## Ptprg, protein-tyrosine-phosphatase, Rattus norvegicus

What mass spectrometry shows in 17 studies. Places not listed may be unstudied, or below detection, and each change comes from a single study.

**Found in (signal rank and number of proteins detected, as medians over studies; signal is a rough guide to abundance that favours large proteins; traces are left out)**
* cerebrospinal fluid: no. 670 of 990 (1 study)
* urine: no. 990 of 1900 (1 study)
* frontal cortex: no. 2400 of 6700 (1 study)
* prostate: no. 2100 of 3900 (1 study)
* hippocampus: no. 2900 of 5600 (5 studies, 2300 to 4100)
* heart: no. 3400 of 6700 (1 study)
* kidney: no. 3700 of 7600 (2 studies, 3400 to 3900)
* spinal cord: no. 3400 of 6700 (2 studies, 3300 to 3600)
* cerebral cortex: no. 2700 of 3900 (1 study)
* medial prefrontal cortex: no. 2900 of 4500 (1 study)
* bone marrow mesenchymal stromal cells: no. 3900 of 7300 (1 study)

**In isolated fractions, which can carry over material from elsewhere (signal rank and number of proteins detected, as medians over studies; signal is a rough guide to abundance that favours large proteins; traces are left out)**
* frontal cortex, synaptosomes: no. 2000 of 6700 (1 study)

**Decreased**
* membrane-enriched fraction of rat L6 myoblast cell line differentiated into myotubes; 3 days of differentiation vs undifferentiated myoblasts: 1.4-fold (n=3)
* membrane-enriched fraction of rat L6 myoblast cell line differentiated into myotubes; 7-day myotubes vs undifferentiated myoblasts: 1.9-fold (n=3)
* primary cells from DMBA-induced mammary tumours of female Wistar rats, expanded in culture; 3D spheroid culture vs 2D monolayer culture: 1.6-fold (n=5)